== Branchpoint-bridging protein (MSL5) in Saccharomyces cerevisiae ==

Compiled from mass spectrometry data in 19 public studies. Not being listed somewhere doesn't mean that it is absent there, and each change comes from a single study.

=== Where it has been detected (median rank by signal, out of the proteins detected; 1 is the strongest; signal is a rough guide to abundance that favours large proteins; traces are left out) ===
• cultured cells | #2300 of 4000 (13 studies, middle half 1900 to 2500)

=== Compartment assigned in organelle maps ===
• nucleus | yeast cells

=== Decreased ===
• Saccharomyces cerevisiae chemostat cultures at dilution rate 0.2 per hour; nitrogen limitation (C/N 50) vs carbon limitation: 1.3× (n=2)

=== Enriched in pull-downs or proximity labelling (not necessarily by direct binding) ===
• anti-HA pull-downs from Saccharomyces cerevisiae cell lysates; HA-PUB1 WT pull-down vs background control pull-down: 47× (n=5)
• pull-downs with DNA baits from soluble protein extracts of telomerase-negative (tlc1) Saccharomyces cerevisiae cells at senescence; telomeric DNA bait vs control DNA bait pull-down: 64× (n=4)

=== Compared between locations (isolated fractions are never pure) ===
• Saccharomyces cerevisiae cells expressing Elo3 bait grown in SCD complete medium; Elo3-isolated ER membranes vs whole cell lysate: 11× higher (n=3)
• Saccharomyces cerevisiae cells expressing Rtn1 bait grown in SCD complete medium; Rtn1-isolated ER membranes vs whole cell lysate: 9.9× higher (n=3)

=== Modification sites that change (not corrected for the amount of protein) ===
• S376 phosphorylation (Q12186): Saccharomyces cerevisiae cells grown in SD medium; PKA inhibitor vs untreated, in exponential growth: 4.4× higher (n=3)
• S376 phosphorylation (Q12186): Saccharomyces cerevisiae cells grown in SD medium; 8 days of starvation vs exponential growth, both untreated: 2.1× higher (n=3)
• S376 phosphorylation (Q12186): Saccharomyces cerevisiae cells grown in SD medium; heat shock vs exponential growth, both untreated: 3.1× higher (n=3)
• S376 phosphorylation (Q12186): Saccharomyces cerevisiae wild-type cells grown in synthetic dextrose complete medium; nitrogen starvation vs exponential growth, wild type: 1.7× higher (n=6)
• S376 and/or S378 phosphorylation (Q12186): Saccharomyces cerevisiae BY4741 cells; starvation vs exponential growth: 2.8× higher (n=2)
• S378 phosphorylation (Q12186): Saccharomyces cerevisiae cells grown in SD medium; PKA inhibitor vs untreated, in exponential growth: 3.1× higher (n=3)
• S93 phosphorylation (Q12186): Saccharomyces cerevisiae cells grown in SD medium; 8 days of starvation vs exponential growth, both untreated: 3.1× higher (n=3)
• S93 phosphorylation (Q12186): Saccharomyces cerevisiae BY4741 cells; starvation vs exponential growth: 2× higher (n=2)
• T392 phosphorylation (Q12186): Saccharomyces cerevisiae wild-type cells grown in synthetic dextrose complete medium; nitrogen starvation vs exponential growth, wild type: 2.6× higher (n=6)
• T394 phosphorylation (Q12186): Saccharomyces cerevisiae wild-type cells grown in synthetic dextrose complete medium; nitrogen starvation vs exponential growth, wild type: 2.7× higher (n=6)